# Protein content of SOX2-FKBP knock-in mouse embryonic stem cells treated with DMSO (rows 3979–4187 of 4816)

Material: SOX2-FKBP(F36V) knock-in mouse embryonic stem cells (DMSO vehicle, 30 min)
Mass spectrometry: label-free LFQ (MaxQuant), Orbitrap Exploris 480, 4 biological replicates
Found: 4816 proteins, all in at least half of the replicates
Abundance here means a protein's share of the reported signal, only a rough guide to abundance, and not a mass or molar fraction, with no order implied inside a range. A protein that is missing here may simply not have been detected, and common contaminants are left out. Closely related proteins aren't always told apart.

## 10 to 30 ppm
Aamdc Mth938 domain-containing protein
Abcc1 Multidrug resistance-associated protein 1
Abraxas2 BRISC complex subunit Abraxas 2
Acad8 Isobutyryl-CoA dehydrogenase, mitochondrial
Acadvl Very long-chain specific acyl-CoA dehydrogenase, mitochondrial
Ada Adenosine deaminase
Adat1 tRNA-specific adenosine deaminase 1
Adck1 AarF domain-containing protein kinase 1
Aga N(4)-(beta-N-acetylglucosaminyl)-L-asparaginase
Agpat2 1-acyl-sn-glycerol-3-phosphate acyltransferase beta
Aldh1b1 Aldehyde dehydrogenase X, mitochondrial
Alg11 GDP-Man:Man(3)GlcNAc(2)-PP-Dol alpha-1,2-mannosyltransferase
Alkbh7 Alpha-ketoglutarate-dependent dioxygenase alkB homolog 7, mitochondrial
Apaf1 Apoptotic protease-activating factor 1
Arhgap32 Rho GTPase-activating protein 32
Arl6ip6 ADP-ribosylation factor-like protein 6-interacting protein 6
Ascc2 Activating signal cointegrator 1 complex subunit 2
Atp6ap1 V-type proton ATPase subunit S1
Babam1 BRISC and BRCA1-A complex member 1
Baiap2 BAR/IMD domain-containing adapter protein 2
Blvra Biliverdin reductase A
Cask Peripheral plasma membrane protein CASK
Casp7 Caspase-7
Ccdc137 Coiled-coil domain-containing protein 137
Ccdc59 Thyroid transcription factor 1-associated protein 26
Cdc6 Cell division control protein 6 homolog
Cdk13 Cyclin-dependent kinase 13
Cdyl Chromodomain Y-like protein
Cemip2 Cell surface hyaluronidase
Cers5 Ceramide synthase 5
Cert1 Ceramide transfer protein
Cfap298 Cilia- and flagella-associated protein 298
Cisd3 CDGSH iron-sulfur domain-containing protein 3, mitochondrial
Clk3 Dual specificity protein kinase CLK3
Cnn2 Calponin-2
Coa6 Cytochrome c oxidase assembly factor 6 homolog
Crabp2 Cellular retinoic acid-binding protein 2
Cst3 Cystatin-C
Cul7 Cullin-7
Dazl Deleted in azoospermia-like
Dennd4c DENN domain-containing protein 4C
Dffa DNA fragmentation factor subunit alpha
Dhx40 Probable ATP-dependent RNA helicase DHX40
Dpcd Protein DPCD
Dph5 Diphthine methyl ester synthase
Dph6 Diphthine--ammonia ligase
Dph7 Diphthine methyltransferase
Dpysl5 Dihydropyrimidinase-related protein 5
Eif4enif1 Eukaryotic translation initiation factor 4E transporter
Eif4g3 Eukaryotic translation initiation factor 4 gamma 3
Elp5 Elongator complex protein 5
Elp6 Elongator complex protein 6
Ercc2 General transcription and DNA repair factor IIH helicase subunit XPD
Erlin1 Erlin-1
Ess2 Splicing factor ESS-2 homolog
Etfdh Electron transfer flavoprotein-ubiquinone oxidoreductase, mitochondrial
Ethe1 Persulfide dioxygenase ETHE1, mitochondrial
Etnk1 Ethanolamine kinase 1
Exo1 Exonuclease 1
Exoc7 Exocyst complex component 7
Fam91a1 Protein FAM91A1
Fancd2 Fanconi anemia group D2 protein homolog
Fastkd2 FAST kinase domain-containing protein 2, mitochondrial
Fbxo5 F-box only protein 5
Fcho2 F-BAR domain only protein 2
Fcsk L-fucose kinase
Fem1b Protein fem-1 homolog B
Fig4 Polyphosphoinositide phosphatase
Foxj3 Forkhead box protein J3
Fra10ac1 Protein FRA10AC1 homolog
Gabarap Gamma-aminobutyric acid receptor-associated protein
Gatb Glutamyl-tRNA(Gln) amidotransferase subunit B, mitochondrial
Gk Glycerol kinase
Gmeb1 Glucocorticoid modulatory element-binding protein 1
Gns N-acetylglucosamine-6-sulfatase
Gpatch1 G patch domain-containing protein 1
Gpn3 GPN-loop GTPase 3
Gripap1 GRIP1-associated protein 1
Gtf2h3 General transcription factor IIH subunit 3
Gtf2h4 General transcription factor IIH subunit 4
Gtsf1l Gametocyte-specific factor 1-like
Haus1 HAUS augmin-like complex subunit 1
Heatr5b HEAT repeat-containing protein 5B
Hp1bp3 Heterochromatin protein 1-binding protein 3
Hscb Iron-sulfur cluster co-chaperone protein HscB
Hsf1 Heat shock factor protein 1
Igsf3 Immunoglobulin superfamily member 3
Ina Alpha-internexin
Ino80 Chromatin-remodeling ATPase INO80
Itga3 Integrin alpha-3
Katna1 Katanin p60 ATPase-containing subunit A1
Kctd5 BTB/POZ domain-containing protein KCTD5
Kdm4c Lysine-specific demethylase 4C
Kdm6a Lysine-specific demethylase 6A
Klc4 Kinesin light chain 4
Leng1 Leukocyte receptor cluster member 1 homolog
Lias Lipoyl synthase, mitochondrial
Lrch1 Leucine-rich repeat and calponin homology domain-containing protein 1
Maea E3 ubiquitin-protein transferase MAEA
Mcm10 Protein MCM10 homolog
Mcts2 Malignant T-cell-amplified sequence 2
Mcu Calcium uniporter protein, mitochondrial
Mecp2 Methyl-CpG-binding protein 2
Med12 Mediator of RNA polymerase II transcription subunit 12
Med15 Mediator of RNA polymerase II transcription subunit 15
Mettl14 N(6)-adenosine-methyltransferase non-catalytic subunit METTL14
Mnt Max-binding protein MNT
Mon2 Protein MON2 homolog
Mrpl53 Large ribosomal subunit protein mL53
Mrpl55 Large ribosomal subunit protein mL55
Mthfr Methylenetetrahydrofolate reductase (NADPH)
Naga Alpha-N-acetylgalactosaminidase
Ncor2 Nuclear receptor corepressor 2
Ndrg1 Protein NDRG1
Nefm Neurofilament medium polypeptide
Nkap/Nkapl NF-kappa-B-activating protein
Nsun4 5-cytosine rRNA methyltransferase NSUN4
Nt5dc3 5'-nucleotidase domain-containing protein 3
Odr4 Protein odr-4 homolog
Ovca2 Esterase OVCA2
Oxr1 Oxidation resistance protein 1
Pak1 Serine/threonine-protein kinase PAK 1
Pan2 PAN2-PAN3 deadenylation complex catalytic subunit Pan2
Pecam1 Platelet endothelial cell adhesion molecule
Pex13 Peroxisomal membrane protein PEX13
Pi4ka Phosphatidylinositol 4-kinase alpha
Pik3r1 Phosphatidylinositol 3-kinase regulatory subunit alpha
Pikfyve 1-phosphatidylinositol 3-phosphate 5-kinase
Pip4p1 Type 1 phosphatidylinositol 4,5-bisphosphate 4-phosphatase
Plbd2 Putative phospholipase B-like 2
Plcg2 1-phosphatidylinositol 4,5-bisphosphate phosphodiesterase gamma-2
Plekhg3 Pleckstrin homology domain-containing family G member 3
Plekhg5 Pleckstrin homology domain-containing family G member 5
Ppp3cb Serine/threonine-protein phosphatase 2B catalytic subunit beta isoform
Ppp6r1 Serine/threonine-protein phosphatase 6 regulatory subunit 1
Ppt1 Palmitoyl-protein thioesterase 1
Prdm10 PR domain zinc finger protein 10
Prkra Interferon-inducible double-stranded RNA-dependent protein kinase activator A
Prmt6 Protein arginine N-methyltransferase 6
Ptpn12 Tyrosine-protein phosphatase non-receptor type 12
Ptprf Receptor-type tyrosine-protein phosphatase F
Ptrhd1 Putative peptidyl-tRNA hydrolase PTRHD1
Pus3 tRNA pseudouridine(38/39) synthase
Q3TTL0 Uncharacterized protein C3orf38 homolog
Q922M7 Ashwin
Rab23 Ras-related protein Rab-23
Ranbp9 Ran-binding protein 9
Rbmx2 RNA-binding motif protein, X-linked 2
Rchy1 RING finger and CHY zinc finger domain-containing protein 1
Rexo1 RNA exonuclease 1 homolog
Rhox5 Homeobox protein Rhox5
Rpap2 Putative RNA polymerase II subunit B1 CTD phosphatase Rpap2
Rreb1 Ras-responsive element-binding protein 1
Sbno2 Protein strawberry notch homolog 2
Scfd2 Sec1 family domain-containing protein 2
Setd6 N-lysine methyltransferase SETD6
Shcbp1 SHC SH2 domain-binding protein 1
Shoc2 Leucine-rich repeat protein SHOC-2
Slc27a4 Long-chain fatty acid transport protein 4
Slfn8 Schlafen family member 8
Smarcc2 SWI/SNF complex subunit SMARCC2
Smc1b Structural maintenance of chromosomes protein 1B
Spg7 Mitochondrial inner membrane m-AAA protease component paraplegin
Stx7 Syntaxin-7
Syk Tyrosine-protein kinase SYK
Tada3 Transcriptional adapter 3
Taf1c TATA box-binding protein-associated factor RNA polymerase I subunit C
Taf8 Transcription initiation factor TFIID subunit 8
Tbcel Tubulin-specific chaperone cofactor E-like protein
Tbk1 Serine/threonine-protein kinase TBK1
Tdp2 Tyrosyl-DNA phosphodiesterase 2
Tent4b Terminal nucleotidyltransferase 4B
Terf2ip Telomeric repeat-binding factor 2-interacting protein 1
Tgif1 Homeobox protein TGIF1
Tgs1 Trimethylguanosine synthase
Timm17b Mitochondrial import inner membrane translocase subunit Tim17-B
Tm9sf1 Transmembrane 9 superfamily member 1
Tmem63b Mechanosensitive cation channel TMEM63B
Tonsl Tonsoku-like protein
Tor1a Torsin-1A
Tor1aip1 Torsin-1A-interacting protein 1
Trappc4 Trafficking protein particle complex subunit 4
Trim35 E3 ubiquitin-protein ligase TRIM35
Trip6 Thyroid receptor-interacting protein 6
Tsen54 tRNA-splicing endonuclease subunit Sen54
Tspan31 Tetraspanin-31
Tssc4 U5 small nuclear ribonucleoprotein TSSC4
Tyw3 tRNA wybutosine-synthesizing protein 3 homolog
Ubac2 Ubiquitin-associated domain-containing protein 2
Ubn2 Ubinuclein-2
Ubxn8 UBX domain-containing protein 8
Usp3 Ubiquitin carboxyl-terminal hydrolase 3
Usp34 Ubiquitin carboxyl-terminal hydrolase 34
Usp37 Ubiquitin carboxyl-terminal hydrolase 37
Vars2 Valine--tRNA ligase, mitochondrial
Vipas39 Spermatogenesis-defective protein 39 homolog
Wac WW domain-containing adapter protein with coiled-coil
Xpo6 Exportin-6
Yju2 Splicing factor YJU2
Yrdc Threonylcarbamoyl-AMP synthase
Zfyve26 Zinc finger FYVE domain-containing protein 26
Zmiz2 Zinc finger MIZ domain-containing protein 2
Znf143 Zinc finger protein 143
Znf24 Zinc finger protein 24
Znf326 DBIRD complex subunit ZNF326
Znf462 Zinc finger protein 462
Zranb3 DNA annealing helicase and endonuclease ZRANB3
Zrsr2 U2 small nuclear ribonucleoprotein auxiliary factor 35 kDa subunit-related protein 2
Zscan26 Zinc finger and SCAN domain-containing protein 26